## HIG1 domain-containing protein (CELE_T20D3.6), Caenorhabditis elegans

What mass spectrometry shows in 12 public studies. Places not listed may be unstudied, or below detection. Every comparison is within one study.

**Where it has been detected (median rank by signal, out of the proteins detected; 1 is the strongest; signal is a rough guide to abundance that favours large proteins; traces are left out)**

• whole body — rank 1800 of 5100 (4 studies, 730 to 1900)
• whole organism — rank 2100 of 5100 (3 studies, 1900 to 3000)
• young adult — rank 2300 of 5400 (1 study)
• whole animal — rank 2700 of 5000 (3 studies, 2100 to 2800)

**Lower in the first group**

• whole L1 larvae of Caenorhabditis elegans (wild type N2) | UV-B (60 mJ/cm2, 6 h) vs mock treatment | 1.7x (n=5)
• whole L1 larvae of Caenorhabditis elegans lin-52(n771) mutants | UV-B (60 mJ/cm2, 6 h) vs mock treatment | 1.8x (n=5)
• whole adult C. elegans worms | day 15 vs day 1 of adulthood, wild type | 3.3x (n=4)
• whole adult Caenorhabditis elegans worms fed E. coli HT115 | adult day 12 vs adult day 2, both control RNAi | 3x (n=5)